# RAD51D, DNA repair protein RAD51 homolog 4, Homo sapiens

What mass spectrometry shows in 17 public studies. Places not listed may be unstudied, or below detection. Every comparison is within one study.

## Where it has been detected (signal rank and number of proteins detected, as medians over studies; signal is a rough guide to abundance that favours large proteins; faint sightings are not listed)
• SK-MEL-28 cells: no. 6400 of 11000 (1 study)
• A549 cells: no. 5500 of 7900 (1 study)
• 1321N1 cells: no. 6700 of 11000 (1 study)
• HCT116 cells: no. 7400 of 11000 (1 study)

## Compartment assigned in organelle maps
• nucleus: NCI-H1975 cells, NCI-H2009 cells
• nucleosol: MCF7 cells, NCI-H322 cells

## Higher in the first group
• ITM2B knockdown vs control [migrasomes purified from human 786-O renal carcinoma cells]: 1.5-fold (n=3)
• day 7 of neuronal differentiation vs undifferentiated iPSCs [human KOLF2.1J iPSCs differentiated into neurons in culture]: 6.5-fold (n=5)
• imatinib-resistant ImR vs parental K562, both drug-free [human K562 chronic myeloid leukemia cells and their imatinib-resistant derivative ImR]: 1.4-fold (n=4)
• squamous cell carcinoma vs adenocarcinoma [early-stage non-small cell lung cancer tumours]: 1.4-fold (n=32)
• large cell neuroendocrine carcinoma vs adenocarcinoma [early-stage non-small cell lung cancer tumours]: 1.4-fold (n=10)

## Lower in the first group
• influenza A virus infection (18 h) vs mock [human A549 cells]: quantified only in mock (n=3)
• CB039 (24 h) vs DMSO [human HCT-116 colon cancer cells]: 3.7-fold (n=4)
• iPSC-derived endothelial cells (day 21) vs undifferentiated iPSCs [human iPSC-derived endothelial cells vs human induced pluripotent stem cells]: quantified only in iPSC (n=3)
• day 7 of differentiation vs day 0 iPSCs [human Ff-I01 iPSCs differentiated into hepatocyte-like cells in 2D culture]: 2.2-fold (n=3)
• day 9 of differentiation vs day 0 iPSCs [human Ff-I01 iPSCs differentiated into hepatocyte-like cells in 2D culture]: 2.1-fold (n=3)
• day 11 of differentiation vs day 0 iPSCs [human Ff-I01 iPSCs differentiated into hepatocyte-like cells in 2D culture]: 2.7-fold (n=3)
• day 13 of differentiation vs day 0 iPSCs [human Ff-I01 iPSCs differentiated into hepatocyte-like cells in 2D culture]: 4.1-fold (n=3); this study has 2 more such comparisons
• JPH203 vs untreated [human MIA PaCa-2 pancreatic cancer cells]: 1.3-fold (n=3)
• doxycycline-induced CDS2 knockout vs DMSO vehicle [human OMM2.5 uveal melanoma cells expressing Cas9 with a doxycycline-inducible CDS2 sgRNA]: 1.4-fold (n=3)
• RMC-7977 (168 h) vs DMSO [human PANC-1 pancreatic cancer cells]: 2.4-fold (n=3)
• temozolomide for 6 days vs untreated [human U251 glioblastoma cells under continuous temozolomide treatment]: quantified only in Day 0 (n=5)

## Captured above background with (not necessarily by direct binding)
• RAD51D bait pull-down vs no-bait control, both etoposide-treated [anti-FLAG pull-downs from human MCF10A cells]: quantified only in RAD51D (n=3)